**Danio rerio Rho GTPase-activating protein 10 (arhgap10) [Q1JPR9]**

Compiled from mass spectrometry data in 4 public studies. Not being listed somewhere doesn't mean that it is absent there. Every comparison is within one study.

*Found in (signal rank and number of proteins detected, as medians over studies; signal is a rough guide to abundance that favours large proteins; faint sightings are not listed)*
• liver — no. 3400 of 5200 (1 study)
• ventricle — no. 3400 of 5000 (1 study)
• PAC2 cells — no. 4200 of 6400 (1 study)
• larval trunk — no. 4400 of 6800 (1 study)

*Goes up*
• day 28 (late stationary phase) vs day 4 (early exponential phase) [zebrafish PAC2 embryonic cell line cultured cells]: 1.6× (n=3)